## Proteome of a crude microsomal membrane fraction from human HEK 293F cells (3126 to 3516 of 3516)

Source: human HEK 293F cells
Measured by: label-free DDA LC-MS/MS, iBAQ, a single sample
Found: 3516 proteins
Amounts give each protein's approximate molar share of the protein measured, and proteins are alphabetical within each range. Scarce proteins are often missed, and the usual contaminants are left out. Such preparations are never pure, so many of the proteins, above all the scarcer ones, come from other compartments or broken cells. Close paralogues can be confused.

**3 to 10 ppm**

| gene | name | usual location |
| --- | --- | --- |
| AFG2A | ATPase family gene 2 protein homolog A | cytoplasm and mitochondrion |
| AGL | Glycogen debranching enzyme | cytoplasm |
| AGO1 | Protein argonaute-1 | cytoplasm and p-body |
| AKAP8 | A-kinase anchor protein 8 | nucleus and nucleolus |
| AKAP9 | A-kinase anchor protein 9 | Golgi and cytoplasm |
| ANO6 | Anoctamin-6 | cell membrane |
| ARSB | Arylsulfatase B | lysosome and cell surface |
| ATP7A | Copper-transporting ATPase 1 | Golgi and cell membrane |
| ATP8A1/ATP8A2 | Phospholipid-transporting ATPase IA | cytoplasmic vesicle and secretory vesicle |
| ATRN | Attractin | cell membrane and secreted |
| ATXN2 | Ataxin-2 | cytoplasm |
| BRAP | BRCA1-associated protein | cytoplasm |
| BRAT1 | Integrator complex assembly factor BRAT1 | nucleus and cytoplasm |
| BYSL | Bystin | cytoplasm and nucleus |
| CAB39 | Calcium-binding protein 39 | cytoplasm |
| CAP2 | Adenylyl cyclase-associated protein 2 | cell membrane |
| CAPN2 | Calpain-2 catalytic subunit | cytoplasm and cell membrane |
| CDK13 | Cyclin-dependent kinase 13 | nucleus |
| CHPF2 | Chondroitin sulfate glucuronyltransferase | Golgi |
| CIP2A | Protein CIP2A | cytoplasm and chromosome |
| CLEC16A | Protein CLEC16A | endosome membrane and lysosome |
| COIL | Coilin | nucleus and cajal body |
| CPEB4 | Cytoplasmic polyadenylation element-binding protein 4 | cytoplasm and cell projection |
| CPSF3 | Cleavage and polyadenylation specificity factor subunit 3 | nucleus |
| CTNNBL1 | Beta-catenin-like protein 1 | nucleus and cytoplasm |
| CTPS2 | CTP synthase 2 |  |
| CUL5 | Cullin-5 | nucleus |
| CUX1 | Homeobox protein cut-like 1 | nucleus |
| DDI2 | Protein DDI1 homolog 2 | cytoplasm and cytosol |
| DDX23 | Probable ATP-dependent RNA helicase DDX23 | nucleus and chromosome |
| DDX50 | ATP-dependent RNA helicase DDX50 | nucleus and nucleolus |
| DHX29 | ATP-dependent RNA helicase DHX29 | cytoplasm |
| DIAPH1 | Protein diaphanous homolog 1 | cell membrane and cell projection |
| DIAPH2 | Protein diaphanous homolog 2 | cytoplasm and cytosol |
| DIMT1 | Dimethyladenosine transferase | nucleus and nucleoplasm |
| DOCK10 | Dedicator of cytokinesis protein 10 | nucleus and cytoplasm |
| DPH5 | Diphthine methyl ester synthase |  |
| DPYSL2 | Dihydropyrimidinase-related protein 2 | cytoplasm and cytosol |
| DRAP1 | Dr1-associated corepressor | nucleus |
| EDEM3 | ER degradation-enhancing alpha-mannosidase-like protein 3 | endoplasmic reticulum |
| EFR3A/EFR3B | Protein EFR3 homolog A | cell membrane and cytoplasm |
| EIF4G3 | Eukaryotic translation initiation factor 4 gamma 3 |  |
| ELAPOR2 | Endosome/lysosome-associated apoptosis and autophagy regulator family member 2 | cell membrane |
| ELP1 | Elongator complex protein 1 | cytoplasm and nucleus |
| FAH | Fumarylacetoacetase |  |
| FAM114A2 | Protein FAM114A2 |  |
| FARP1 | FERM, ARHGEF and pleckstrin domain-containing protein 1 | cell membrane and synapse |
| FIP1L1 | Pre-mRNA 3'-end-processing factor FIP1 | nucleus |
| GEMIN4 | Gem-associated protein 4 | cytoplasm and nucleus |
| GFPT1 | Glutamine--fructose-6-phosphate aminotransferase [isomerizing] 1 |  |
| GLMN | Glomulin |  |
| GNL3L | Guanine nucleotide-binding protein-like 3-like protein | nucleus and nucleolus |
| GPHN | Gephyrin | postsynaptic cell membrane and cell membrane |
| GPKOW | G-patch domain and KOW motifs-containing protein | nucleus |
| GRK6 | G protein-coupled receptor kinase 6 | membrane |
| GSK3A | Glycogen synthase kinase-3 alpha |  |
| HEATR1 | HEAT repeat-containing protein 1 | nucleus and nucleolus |
| HEATR3 | HEAT repeat-containing protein 3 |  |
| HERC5 | E3 ISG15--protein ligase HERC5 | cytoplasm and perinuclear region |
| HIP1 | Huntingtin-interacting protein 1 | cytoplasm and nucleus |
| HMGXB4 | HMG domain-containing protein 4 | nucleus |
| IAH1 | Isoamyl acetate-hydrolyzing esterase 1 homolog |  |
| IPO11 | Importin-11 | cytoplasm and nucleus |
| IPO4 | Importin-4 | cytoplasm and nucleus |
| ITCH | E3 ubiquitin-protein ligase Itchy homolog | cell membrane and cytoplasm |
| ITGA6 | Integrin alpha-6 | cell membrane |
| ITGB5 | Integrin beta-5 | cell membrane |
| KIF23 | Kinesin-like protein KIF23 | nucleus and cytoplasm |
| KIF2C | Kinesin-like protein KIF2C | cytoplasm and cytoskeleton |
| LRRC1 | Leucine-rich repeat-containing protein 1 | cytoplasm and membrane |
| LRRC40 | Leucine-rich repeat-containing protein 40 |  |
| LRRC8C | Volume-regulated anion channel subunit LRRC8C | cell membrane and endoplasmic reticulum |
| LRWD1 | Leucine-rich repeat and WD repeat-containing protein 1 | nucleus and chromosome |
| MAP2K2 | Dual specificity mitogen-activated protein kinase kinase 2 | cytoplasm and membrane |
| MARK2 | Serine/threonine-protein kinase MARK2 | cell membrane and cytoplasm |
| MFSD10 | Major facilitator superfamily domain-containing protein 10 | nucleus and cell membrane |
| MIA2 | Melanoma inhibitory activity protein 2 | endoplasmic reticulum |
| MIOS | GATOR2 complex protein MIOS | lysosome |
| MLYCD | Malonyl-CoA decarboxylase, mitochondrial | cytoplasm and mitochondrion |
| MON2 | Protein MON2 homolog | early endosome membrane |
| MTAP | S-methyl-5'-thioadenosine phosphorylase | cytoplasm and nucleus |
| MTMR1 | Phosphatidylinositol-3-phosphate phosphatase MTMR1 | cell membrane and cytoplasm |
| MTR | Methionine synthase | cytoplasm |
| NCAPD2 | Condensin complex subunit 1 | nucleus and cytoplasm |
| NCAPD3 | Condensin-2 complex subunit D3 | nucleus |
| NCKAP5 | Nck-associated protein 5 |  |
| NEFL | Neurofilament light polypeptide | cell projection and axon |
| NELFA | Negative elongation factor A | nucleus |
| NISCH | Nischarin | cell membrane and cytoplasm |
| NLE1 | Notchless protein homolog 1 | nucleus and nucleolus |
| NOP58 | Nucleolar protein 58 | nucleus and nucleolus |
| NUDT12 | NAD-capped RNA hydrolase NUDT12 | cytoplasm and peroxisome |
| NUP188 | Nucleoporin NUP188 | nucleus and nuclear pore complex |
| NXN | Nucleoredoxin | cytoplasm and cytosol |
| ORC2 | Origin recognition complex subunit 2 | nucleus |
| OSBPL1A | Oxysterol-binding protein-related protein 1 | late endosome |
| PDCD4 | Programmed cell death protein 4 | nucleus and cytoplasm |
| PDSS1 | All trans-polyprenyl-diphosphate synthase PDSS1 | mitochondrion |
| PES1 | Pescadillo homolog | nucleus and nucleolus |
| PI4K2B | Phosphatidylinositol 4-kinase type 2-beta | cytoplasm and cytosol |
| PI4KA | Phosphatidylinositol 4-kinase alpha | cytoplasm and cell membrane |
| PI4KB | Phosphatidylinositol 4-kinase beta | endomembrane system and mitochondrion |
| PIGO | GPI ethanolamine phosphate transferase 3, catalytic subunit | endoplasmic reticulum |
| PIK3C2A | Phosphatidylinositol 4-phosphate 3-kinase C2 domain-containing subunit alpha | cell membrane and cytoplasmic vesicle |
| PIP4K2C | Phosphatidylinositol 5-phosphate 4-kinase type-2 gamma | endoplasmic reticulum and cytoplasm |
| PIPSL | Putative PIP5K1A and PSMD4-like protein | cytoplasm |
| PKP2 | Plakophilin-2 | nucleus and cell junction |
| PLCG1 | 1-phosphatidylinositol 4,5-bisphosphate phosphodiesterase gamma-1 | cell projection and lamellipodium |
| PLD1 | Phospholipase D1 | cytoplasm and perinuclear region |
| POLR2B | DNA-directed RNA polymerase II subunit RPB2 | nucleus |
| POM121/POM121C/POM121B | Nuclear envelope pore membrane protein POM 121 | nucleus and nuclear pore complex |
| PPP2R5C | Serine/threonine-protein phosphatase 2A 56 kDa regulatory subunit gamma isoform | nucleus and chromosome |
| PRIM2 | DNA primase large subunit |  |
| PRKCA/PRKCB | Protein kinase C alpha type | cytoplasm and cell membrane |
| PRP4K | Serine/threonine-protein kinase PRP4 homolog | nucleus and chromosome |
| PRPF3 | U4/U6 small nuclear ribonucleoprotein Prp3 | nucleus |
| PRR14L | Protein PRR14L |  |
| PSMD12 | 26S proteasome non-ATPase regulatory subunit 12 |  |
| PTPN23 | Tyrosine-protein phosphatase non-receptor type 23 | nucleus and cytoplasm |
| PTPRA | Receptor-type tyrosine-protein phosphatase alpha | cell membrane and cell junction |
| RALBP1 | RalA-binding protein 1 | cell membrane and cytoplasm |
| RFC1 | Replication factor C subunit 1 | nucleus |
| RIOK2 | Serine/threonine-protein kinase RIO2 | cytoplasm |
| RNF214 | RING finger protein 214 |  |
| RNF40 | E3 ubiquitin-protein ligase BRE1B | nucleus |
| RPAP3 | RNA polymerase II-associated protein 3 |  |
| SEC16A | Protein transport protein Sec16A | endoplasmic reticulum and Golgi |
| SEC23IP | SEC23-interacting protein | cytoplasmic vesicle and copii-coated vesicle membrane |
| SH3BP1/BARGIN | SH3 domain-binding protein 1 | cell projection and cell junction |
| SLC25A25/SLC25A23 | Mitochondrial adenyl nucleotide antiporter SLC25A25 | mitochondrion |
| SMARCA4 | SWI/SNF-related matrix-associated actin-dependent regulator of chromatin subfamily A member 4 | nucleus |
| SMARCD2 | SWI/SNF-related matrix-associated actin-dependent regulator of chromatin subfamily D member 2 | nucleus |
| SNAP47 | Synaptosomal-associated protein 47 | endomembrane system and cytoplasm |
| SPAG9 | C-Jun-amino-terminal kinase-interacting protein 4 | cytoplasm and perinuclear region |
| SPATS2 | Spermatogenesis-associated serine-rich protein 2 | cytoplasm |
| SRPK2 | SRSF protein kinase 2 | cytoplasm and nucleus |
| STAMBP | STAM-binding protein | nucleus and membrane |
| SULT1A1/SULT1A2 | Sulfotransferase 1A1 | cytoplasm |
| TBC1D5 | TBC1 domain family member 5 | endosome membrane and cytoplasmic vesicle |
| TBCE | Tubulin-specific chaperone E | cytoplasm and cytoskeleton |
| TBL3 | Transducin beta-like protein 3 | nucleus and nucleolus |
| TCEAL4 | Transcription elongation factor A protein-like 4 | nucleus |
| TERF2IP | Telomeric repeat-binding factor 2-interacting protein 1 | nucleus and cytoplasm |
| THOC1 | THO complex subunit 1 | nucleus and nucleoplasm |
| THOC2 | THO complex subunit 2 | nucleus and cytoplasm |
| TJP2 | Tight junction protein 2 | cell junction and adherens junction |
| TMCC1 | Transmembrane and coiled-coil domains protein 1 | endoplasmic reticulum |
| TMEM201 | Transmembrane protein 201 | nucleus and cytoplasm |
| TOP2B | DNA topoisomerase 2-beta | nucleus and nucleolus |
| TRAPPC11 | Trafficking protein particle complex subunit 11 | Golgi |
| TRAPPC13 | Trafficking protein particle complex subunit 13 |  |
| TXNL1 | Thioredoxin-like protein 1 | cytoplasm and nucleus |
| USP22 | Ubiquitin carboxyl-terminal hydrolase 22 | nucleus and cytoplasm |
| VWA8 | von Willebrand factor A domain-containing protein 8 | mitochondrion and peroxisome |
| WDR36 | WD repeat-containing protein 36 | nucleus and nucleolus |
| WDR48 | WD repeat-containing protein 48 | nucleus and cytoplasm |
| WRNIP1 | ATPase WRNIP1 | nucleus and cytoplasm |
| XAB2 | Pre-mRNA-splicing factor SYF1 | nucleus |
| XPO4 | Exportin-4 | cytoplasm and nucleus |
| XPO5 | Exportin-5 | nucleus and cytoplasm |
| ZC3H4 | Zinc finger CCCH domain-containing protein 4 | chromosome |
| ZFR | Zinc finger RNA-binding protein | nucleus and cytoplasm |

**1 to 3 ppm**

| gene | description | usual location |
| --- | --- | --- |
| ABCC1 | Multidrug resistance-associated protein 1 | cell membrane and basolateral cell membrane |
| ABCF3 | ATP-binding cassette sub-family F member 3 |  |
| ACACA | Acetyl-CoA carboxylase 1 | cytoplasm and cytosol |
| ACAP2 | Arf-GAP with coiled-coil, ANK repeat and PH domain-containing protein 2 | cell membrane and endosome membrane |
| AGAP3 | Arf-GAP with GTPase, ANK repeat and PH domain-containing protein 3 | cytoplasm |
| AGRN | Agrin | secreted and extracellular space |
| ANK3 | Ankyrin-3 | cytoplasm and cytoskeleton |
| ANKHD1 | Ankyrin repeat and KH domain-containing protein 1 | cytoplasm |
| ANKRD17 | Ankyrin repeat domain-containing protein 17 | cytoplasm and nucleus |
| ANXA3 | Annexin A3 |  |
| AQR | RNA helicase aquarius | nucleus and nucleoplasm |
| ARHGAP5 | Rho GTPase-activating protein 5 | cytoplasm and cell membrane |
| ARVCF | Splicing regulator ARVCF | cell junction and adherens junction |
| ASMTL | Probable bifunctional dTTP/UTP pyrophosphatase/methyltransferase protein |  |
| AVL9 | Late secretory pathway protein AVL9 homolog | recycling endosome and membrane |
| BAG5 | BAG family molecular chaperone regulator 5 |  |
| BAZ1B | Tyrosine-protein kinase BAZ1B | nucleus |
| BCR | Breakpoint cluster region protein | postsynaptic density and cell projection |
| BLTP2 | Bridge-like lipid transfer protein family member 2 | cell membrane and endoplasmic reticulum |
| CAMK1 | Calcium/calmodulin-dependent protein kinase type 1 | cytoplasm and nucleus |
| CASC3 | Protein CASC3 | cytoplasm and perinuclear region |
| CASP3 | Caspase-3 | cytoplasm |
| CCDC8 | Coiled-coil domain-containing protein 8 | cytoplasm and cytoskeleton |
| CDC42BPB | Serine/threonine-protein kinase MRCK beta | cytoplasm and cell membrane |
| CEP170 | Centrosomal protein of 170 kDa | cytoplasm and cytoskeleton |
| CLASP1 | CLIP-associating protein 1 | cytoplasm and cytoskeleton |
| CLMN | Calmin | membrane |
| CMTR1 | Cap-specific mRNA (nucleoside-2'-O-)-methyltransferase 1 | nucleus |
| CNOT10 | CCR4-NOT transcription complex subunit 10 | cytoplasm and nucleus |
| COG2 | Conserved oligomeric Golgi complex subunit 2 | Golgi |
| COG5 | Conserved oligomeric Golgi complex subunit 5 | cytoplasm and cytosol |
| CPSF1 | Cleavage and polyadenylation specificity factor subunit 1 | nucleus and nucleoplasm |
| CPSF2 | Cleavage and polyadenylation specificity factor subunit 2 | nucleus |
| CRLF3 | Cytokine receptor-like factor 3 | cytoplasm |
| CRNKL1 | Crooked neck-like protein 1 | nucleus |
| CYP2S1 | Cytochrome P450 2S1 | endoplasmic reticulum and microsome membrane |
| DDX41 | Probable ATP-dependent RNA helicase DDX41 | nucleus and cytoplasm |
| DDX55 | ATP-dependent RNA helicase DDX55 | nucleus and nucleoplasm |
| DHX16 | Pre-mRNA-splicing factor ATP-dependent RNA helicase DHX16 | nucleus and nucleoplasm |
| DHX38 | Pre-mRNA-splicing factor ATP-dependent RNA helicase PRP16 | nucleus |
| DHX57 | Putative ATP-dependent RNA helicase DHX57 |  |
| DHX8 | ATP-dependent RNA helicase DHX8 | nucleus |
| DICER1 | Endoribonuclease Dicer | cytoplasm and perinuclear region |
| DMD | Dystrophin | cell membrane and sarcolemma |
| DNM1L | Dynamin-1-like protein | cytoplasm and cytosol |
| DOCK1 | Dedicator of cytokinesis protein 1 | cytoplasm and membrane |
| DTX3L | E3 ubiquitin-protein ligase DTX3L | cytoplasm and nucleus |
| DYNC2H1 | Cytoplasmic dynein 2 heavy chain 1 | cytoplasm and cytoskeleton |
| ECPAS | Proteasome adapter and scaffold protein ECM29 | endoplasmic reticulum and endosome |
| EIF2B3 | Translation initiation factor eIF2B subunit gamma | cytoplasm and cytosol |
| EIF2B5 | Translation initiation factor eIF2B subunit epsilon | cytoplasm and cytosol |
| EXOSC10 | Exosome complex component 10 | cytoplasm and nucleus |
| FAT1 | Protocadherin Fat 1 | cell membrane and nucleus |
| FLII | Protein flightless-1 homolog | nucleus and cytoplasm |
| FRY | Protein furry homolog | cytoplasm and cytoskeleton |
| GAPVD1 | GTPase-activating protein and VPS9 domain-containing protein 1 | membrane and endosome |
| GGA2 | ADP-ribosylation factor-binding protein GGA2 | Golgi and endosome membrane |
| GMPS | GMP synthase [glutamine-hydrolyzing] | cytoplasm and cytosol |
| GNL1 | Guanine nucleotide-binding protein-like 1 |  |
| GOLGA3 | Golgin subfamily A member 3 | cytoplasm and Golgi |
| GOLGA4 | Golgin subfamily A member 4 | cytoplasm and Golgi |
| GPRASP2 | G-protein coupled receptor-associated sorting protein 2 |  |
| GTF3C1 | General transcription factor 3C polypeptide 1 | nucleus |
| GTF3C3 | General transcription factor 3C polypeptide 3 | nucleus |
| GTPBP1 | GTP-binding protein 1 | cytoplasm |
| HECTD1 | E3 ubiquitin-protein ligase HECTD1 |  |
| HLTF | Helicase-like transcription factor | cytoplasm and nucleus |
| HUWE1 | E3 ubiquitin-protein ligase HUWE1 | cytoplasm and nucleus |
| IFIT5 | Interferon-induced protein with tetratricopeptide repeats 5 | cell projection and ruffle membrane |
| INSR | Insulin receptor | cell membrane and late endosome |
| INTS3 | Integrator complex subunit 3 | nucleus and cytoplasm |
| IRF2BP2 | Interferon regulatory factor 2-binding protein 2 | cytoplasm and nucleus |
| IRGQ | Immunity-related GTPase family Q protein | lysosome and cytoplasmic vesicle |
| ITPR2 | Inositol 1,4,5-trisphosphate-gated calcium channel ITPR2 | endoplasmic reticulum and cytoplasmic vesicle |
| KIDINS220 | Kinase D-interacting substrate of 220 kDa | membrane and late endosome |
| KIF1A | Kinesin-like protein KIF1A | cytoplasm and cytoskeleton |
| LMO7 | LIM domain only protein 7 |  |
| LRBA | Lipopolysaccharide-responsive and beige-like anchor protein | cell membrane and endoplasmic reticulum |
| LRCH2 | Leucine-rich repeat and calponin homology domain-containing protein 2 |  |
| LTN1 | E3 ubiquitin-protein ligase listerin | cytoplasm and cytosol |
| MAP1A | Microtubule-associated protein 1A | cytoplasm and cytoskeleton |
| MAP7 | Ensconsin | cytoplasm and perinuclear region |
| MAP7D1 | MAP7 domain-containing protein 1 | cytoplasm and cytoskeleton |
| MAP7D3 | MAP7 domain-containing protein 3 | cytoplasm and cytoskeleton |
| MDC1 | Mediator of DNA damage checkpoint protein 1 | nucleus and chromosome |
| MDN1 | Midasin | nucleus and nucleolus |
| MEIOC | Meiosis-specific coiled-coil domain-containing protein MEIOC | cytoplasm and nucleus |
| MEN1 | Menin | nucleus |
| MMS19 | MMS19 nucleotide excision repair protein homolog | nucleus and cytoplasm |
| MRC2 | C-type mannose receptor 2 | membrane |
| MTO1 | 5-taurinomethyluridine-[tRNA] synthase subunit MTO1, mitochondrial | mitochondrion |
| MYBBP1A | Myb-binding protein 1A | cytoplasm and nucleus |
| MYO18A | Unconventional myosin-XVIIIa | Golgi and cytoplasm |
| MYO1E | Unconventional myosin-Ie | cytoplasm and cytoskeleton |
| NAA35 | N-alpha-acetyltransferase 35, NatC auxiliary subunit | cytoplasm |
| NAT10 | RNA cytidine acetyltransferase | nucleus and nucleolus |
| NCAPG | Condensin complex subunit 3 | nucleus and cytoplasm |
| NCAPG2 | Condensin-2 complex subunit G2 | nucleus |
| NEMF | Ribosome quality control complex subunit NEMF | cytoplasm and cytosol |
| NEO1 | Neogenin | cell membrane |
| NOP2 | 28S rRNA (cytosine(4447)-C(5))-methyltransferase | nucleus and nucleolus |
| NOTCH2 | Neurogenic locus notch homolog protein 2 | cell membrane and nucleus |
| NRDC | Nardilysin | mitochondrion and cell projection |
| NSUN5 | 28S rRNA (cytosine-C(5))-methyltransferase | nucleus and nucleolus |
| NT5C2 | Cytosolic purine 5'-nucleotidase | cytoplasm and cytosol |
| NUB1 | NEDD8 ultimate buster 1 | nucleus |
| OBI1 | ORC ubiquitin ligase 1 | chromosome |
| OGT | UDP-N-acetylglucosamine--peptide N-acetylglucosaminyltransferase 110 kDa subunit | nucleus and cytoplasm |
| ORC3 | Origin recognition complex subunit 3 | nucleus and chromosome |
| OSBPL3 | Oxysterol-binding protein-related protein 3 | endoplasmic reticulum and cytoplasm |
| PALLD | Palladin | cytoplasm and cytoskeleton |
| PANX1 | Pannexin-1 | cell membrane and endoplasmic reticulum |
| PARP9 | Protein mono-ADP-ribosyltransferase PARP9 | cytoplasm and cytosol |
| PCCA | Propionyl-CoA carboxylase alpha chain, mitochondrial | mitochondrion |
| PDP1 | [Pyruvate dehydrogenase [acetyl-transferring]]-phosphatase 1, mitochondrial | mitochondrion |
| PDS5A | Sister chromatid cohesion protein PDS5 homolog A | nucleus |
| PEX1 | Peroxisomal ATPase PEX1 | cytoplasm and cytosol |
| PFAS | Phosphoribosylformylglycinamidine synthase | cytoplasm |
| PIK3R2 | Phosphatidylinositol 3-kinase regulatory subunit beta |  |
| PKP4 | Plakophilin-4 | cell junction and desmosome |
| PLCB3 | 1-phosphatidylinositol 4,5-bisphosphate phosphodiesterase beta-3 | cytoplasm and membrane |
| PLEC | Plectin | cytoplasm and cytoskeleton |
| PLIN3 | Perilipin-3 | lipid droplet and endosome membrane |
| PLK1 | Serine/threonine-protein kinase PLK1 | nucleus and chromosome |
| PLXNA2 | Plexin-A2 | cell membrane |
| POLA1 | DNA polymerase alpha catalytic subunit | nucleus and cytoplasm |
| POLA2 | DNA polymerase alpha subunit B | nucleus |
| POLD1 | DNA polymerase delta catalytic subunit | nucleus |
| POLR3B | DNA-directed RNA polymerase III subunit RPC2 | nucleus and cytoplasm |
| POP1 | Ribonucleases P/MRP protein subunit POP1 | nucleus and nucleolus |
| PPP4R3A | Serine/threonine-protein phosphatase 4 regulatory subunit 3A | cytoplasm and cytoskeleton |
| PTPN6 | Tyrosine-protein phosphatase non-receptor type 6 | cytoplasm and nucleus |
| PTPRS/PTPRD | Receptor-type tyrosine-protein phosphatase S | cell membrane and cell projection |
| PYGB | Glycogen phosphorylase, brain form |  |
| RANBP6 | Ran-binding protein 6 | cytoplasm and nucleus |
| ROCK1 | Rho-associated protein kinase 1 | cytoplasm and cytoskeleton |
| RPS6KA3 | Ribosomal protein S6 kinase alpha-3 | nucleus and cytoplasm |
| RPTOR | Regulatory-associated protein of mTOR | lysosome and cytoplasm |
| SAFB2 | Scaffold attachment factor B2 | cytoplasm and nucleus |
| SAMD4B | Protein Smaug homolog 2 | cytoplasm and nucleus |
| SCAF4 | SR-related and CTD-associated factor 4 | nucleus |
| SCAP | Sterol regulatory element-binding protein cleavage-activating protein | endoplasmic reticulum and Golgi |
| SCAPER | S phase cyclin A-associated protein in the endoplasmic reticulum | endoplasmic reticulum and nucleus |
| SCYL1 | N-terminal kinase-like protein | cytoplasm and cytoskeleton |
| SCYL2 | SCY1-like protein 2 | cytoplasmic vesicle and clathrin-coated vesicle |
| SLC26A2 | Sulfate transporter | cell membrane and apical cell membrane |
| SNX19 | Sorting nexin-19 | early endosome membrane and cytoplasmic vesicle membrane |
| SPAG5 | Sperm-associated antigen 5 | cytoplasm and cytoskeleton |
| SPECC1 | Cytospin-B | nucleus and membrane |
| STAG2 | Cohesin subunit SA-2 | nucleus and chromosome |
| STK3 | Serine/threonine-protein kinase 3 | cytoplasm and nucleus |
| STRIP1 | Striatin-interacting protein 1 | cytoplasm |
| SUPT5H | Transcription elongation factor SPT5 | nucleus |
| SYMPK | Symplekin | cytoplasm and cytoskeleton |
| SYNE1 | Nesprin-1 | nucleus and cytoplasm |
| TAOK3 | Serine/threonine-protein kinase TAO3 | cytoplasm and cell membrane |
| TBC1D4 | TBC1 domain family member 4 | cytoplasm |
| TBCD | Tubulin-specific chaperone D | cell junction and tight junction |
| TCAF1 | TRPM8 channel-associated factor 1 | cell membrane |
| THOC5 | THO complex subunit 5 | nucleus and cytoplasm |
| TIMELESS | Protein timeless homolog | nucleus and chromosome |
| TNKS1BP1 | 182 kDa tankyrase-1-binding protein | nucleus and cytoplasm |
| TPP2 | Tripeptidyl-peptidase 2 | cytoplasm and nucleus |
| TRIP11 | Thyroid receptor-interacting protein 11 | Golgi and cytoplasm |
| TRIP12 | E3 ubiquitin-protein ligase TRIP12 | nucleus and nucleoplasm |
| TRMT5 | tRNA (guanine(37)-N(1))-methyltransferase | mitochondrion and nucleus |
| TTC7B | Tetratricopeptide repeat protein 7B | cytoplasm and cytosol |
| TTI1 | TELO2-interacting protein 1 homolog | cytoplasm |
| TUBGCP4 | Gamma-tubulin complex component 4 | cytoplasm and cytoskeleton |
| TUT4 | Terminal uridylyltransferase 4 | nucleus and cytoplasm |
| TYSND1 | Peroxisomal leader peptide-processing protease | peroxisome |
| UACA | Uveal autoantigen with coiled-coil domains and ankyrin repeats | nucleus and cytoplasm |
| UBA6 | Ubiquitin-like modifier-activating enzyme 6 |  |
| UBE4B | Ubiquitin conjugation factor E4 B | cytoplasm and nucleus |
| UBR4 | E3 ubiquitin-protein ligase UBR4 | cytoplasm and cytoskeleton |
| UGGT2 | UDP-glucose:glycoprotein glucosyltransferase 2 | endoplasmic reticulum |
| UNC45A | Protein unc-45 homolog A | cytoplasm and perinuclear region |
| UPF2 | Regulator of nonsense transcripts 2 | cytoplasm and perinuclear region |
| USP11 | Ubiquitin carboxyl-terminal hydrolase 11 | nucleus and cytoplasm |
| USP14 | Ubiquitin carboxyl-terminal hydrolase 14 | cytoplasm and cell membrane |
| VPS11 | Vacuolar protein sorting-associated protein 11 homolog | endosome and late endosome membrane |
| VPS13C | Intermembrane lipid transfer protein VPS13C | mitochondrion and lipid droplet |
| VPS51 | Vacuolar protein sorting-associated protein 51 homolog | Golgi and recycling endosome |
| WDR44 | WD repeat-containing protein 44 | cytoplasm and cytosol |
| WDR7 | WD repeat-containing protein 7 |  |
| WNK1 | Serine/threonine-protein kinase WNK1 | cytoplasm and nucleus |
| XPO6 | Exportin-6 | nucleus and cytoplasm |
| YLPM1 | YLP motif-containing protein 1 | nucleus |
| ZC3H7A | Zinc finger CCCH domain-containing protein 7A | nucleus |
| ZCCHC3 | Zinc finger CCHC domain-containing protein 3 | cytoplasm |
| ZMYM4 | Zinc finger MYM-type protein 4 |  |
| ZYG11B | Protein zyg-11 homolog B | cytoplasm |

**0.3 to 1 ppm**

| gene | protein name | usual location |
| --- | --- | --- |
| ANK2 | Ankyrin-2 |  |
| CASP8 | Caspase-8 | cytoplasm and nucleus |
| CENPE | Centromere-associated protein E | chromosome and centromere |
| CUL4A | Cullin-4A |  |
| DIP2B | Disco-interacting protein 2 homolog B | cell projection and dendrite |
| DOCK11 | Dedicator of cytokinesis protein 11 |  |
| FANCD2 | Fanconi anemia group D2 protein | nucleus |
| FLNC | Filamin-C | cytoplasm and membrane |
| FOCAD | Focadhesin | cell junction and focal adhesion |
| GRK2/GRK3 | Beta-adrenergic receptor kinase 1 | cytoplasm and cell membrane |
| HELZ | Probable helicase with zinc finger domain | nucleus |
| INA | Alpha-internexin |  |
| IPO8 | Importin-8 | cytoplasm and nucleus |
| ITPR1 | Inositol 1,4,5-trisphosphate-gated calcium channel ITPR1 | endoplasmic reticulum and cytoplasmic vesicle |
| MED1 | Mediator of RNA polymerase II transcription subunit 1 | nucleus |
| MED24 | Mediator of RNA polymerase II transcription subunit 24 | nucleus |
| MEGF8 | Multiple epidermal growth factor-like domains protein 8 | membrane |
| MKI67 | Proliferation marker protein Ki-67 | chromosome and nucleus |
| MYCBP2 | E3 ubiquitin-protein ligase MYCBP2 | nucleus and cell projection |
| PEX5 | Peroxisomal targeting signal 1 receptor | cytoplasm and cytosol |
| POLR2A | DNA-directed RNA polymerase II subunit RPB1 | nucleus and cytoplasm |
| PPFIBP1 | Liprin-beta-1 | cytoplasm and cell cortex |
| PTPN13 | Tyrosine-protein phosphatase non-receptor type 13 | cytoplasm and cytoskeleton |
| SACS | Sacsin | cytoplasm |
| SMCHD1 | Structural maintenance of chromosomes flexible hinge domain-containing protein 1 | chromosome |
| SMG1 | Serine/threonine-protein kinase SMG1 | nucleus and cytoplasm |
| TARBP1 | tRNA (guanosine(18)-2'-O)-methyltransferase TARBP1 |  |
| TRIOBP | TRIO and F-actin-binding protein | nucleus and cytoplasm |
| UAP1 | UDP-N-acetylhexosamine pyrophosphorylase | cytoplasm and cytosol |
| VIRMA | Protein virilizer homolog | nucleus and nucleoplasm |
| VPS13A | Intermembrane lipid transfer protein VPS13A | mitochondrion and endoplasmic reticulum |
| WDHD1 | WD repeat and HMG-box DNA-binding protein 1 | nucleus and nucleoplasm |
| WDR3 | WD repeat-containing protein 3 | nucleus and nucleolus |

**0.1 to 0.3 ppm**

| gene name | protein name | usual location |
| --- | --- | --- |
| DST | Dystonin | cytoplasm and cytoskeleton |
| RNF213 | E3 ubiquitin-protein ligase RNF213 | cytoplasm and cytosol |
| SYNE2 | Nesprin-2 | nucleus and sarcoplasmic reticulum membrane |
| TTN | Titin | cytoplasm and nucleus |